== Polar metabolites and lysophospholipids in cardiac blood plasma of high-fat-fed C57BL/6J mice ==

Male C57BL/6J mice, a strain prone to diet-induced obesity and insulin resistance, were fed a high-fat diet with 60% of calories from fat for 12 weeks. After a 2-hour fast and anaesthesia, blood was drawn by cardiac puncture, which gives systemic blood rather than blood on its way to the liver. Plasma was profiled by hydrophilic-interaction LC-MS in positive ion mode, which captures amino acids, choline compounds, acylcarnitines and lysophospholipids.

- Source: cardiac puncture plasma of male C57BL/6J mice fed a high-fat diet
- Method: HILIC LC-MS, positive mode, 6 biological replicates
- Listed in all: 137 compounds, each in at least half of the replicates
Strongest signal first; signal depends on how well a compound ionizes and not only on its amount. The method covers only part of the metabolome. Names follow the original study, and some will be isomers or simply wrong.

Leucine; Histidine; Tryptophan; Phenylalanine; Valine; Isoleucine; LPC 16:0; LPC 18:0.
Tyrosine; Dimethylarginine; LPC 18:2; LPC 18:1; Carnitine; Betaine; Phosphocholine; CAR 2:0.
SDMA; LPC 18:3; DMGV; LPC 20:3; Creatine; Glutamine; Taurine; Choline.
PC 34:3; Proline; PE 38:6; Lysine; PE 38:4; LPC 16:1; Nicotinamide; Aminoisobutyric acid.
Arginine; PE P-38:4 or PE O-38:5; Glycerophosphocholine; Creatinine; PE P-40:6 or PE O-40:7; PE P-38:6 or PE O-38:7; LPE 18:0; Ureidopropionic acid.
PE 36:2; LPE 20:0; PE 36:4; PE 40:6; Pantothenic acid; LPE 16:0; PC P-38:6 or PC O-38:7; PC O-36:5 or PC P-36:4.
LPE 18:2; PE P-38:5 or PE O-38:6; Methionine; PE P-36:4 or PE O-36:5; PC 32:2; N6,N6,N6-Trimethyllysine; CAR 4:0; CAR 16:0.
LPE 18:1; LPC 20:1; Alanine; PC 30:0; PE 34:2; Thiamine; Ornithine; Citrulline.
Dimethylglycine; 3-Dehydroxycarnitine; Cytosine; GABA; Cer 18:1;O2/16:0; 1-Methylnicotinamide; CAR 3:0; CAR 18:1.
LPC 24:0; LPC O-18:1; PC P-38:5 or PC O-38:6; Threonine; Deoxycytidine; PE P-36:2 or PE O-36:3; Pipecolic acid; N1-Acetylspermidine.
CAR 14:0; CAR 4:0;O; N6-Methyllysine; 7-Methylguanine; N6,N6-Dimethyllysine; Asparagine; Anserine; N-Monomethylarginine.
1-Methylhistamine; Hydroxyproline; PE P-34:1 or PE O-34:2; PE P-34:2 or PE O-34:3; CAR 18:2; Trimethylamine N-oxide; CAR DC3:0(2Me); PE 34:0.
1-Methylguanosine; PC P-34:2 or PC O-34:3; CAR 18:0; CAR 5:0; CAR 18:1;O; N-Acetylgalactosamine; Serine; 5-Methylcytidine.
Adenosine; N-Acetylleucine; Kynurenic acid; Glutamic acid; Glycine; Methylimidazoleacetic acid; N6-Acetyllysine; LPC O-16:1.
Linoleoyl ethanolamide; Sphinganine; Imidazolepropionic acid; CAR 16:0;O; Methionine sulfoxide; N-Lauroylglycine; Histamine; N-Acetylarginine.
Myristoleic acid; Acisoga; Prolylglycine; Ala-Ala; Putrescine; CAR DC3:0; 4-Acetamidobutanoic acid; Imidazoleacetic acid.
Cyclohexylamine; Proline betaine; Trigonelline; N-Acetylputrescine; Hypotaurine; N-Methylproline; Ectoine; Anthranilic acid.
Acetylcholine.

Leucine, histidine, tryptophan, phenylalanine, valine and isoleucine top the list, followed by lysophosphatidylcholines such as LPC 16:0 and 18:0. Glutamine, alanine and glycine, which are among the most concentrated amino acids in plasma, rank far lower. This shows the order reflects how well each compound ionizes, not how much of it there is.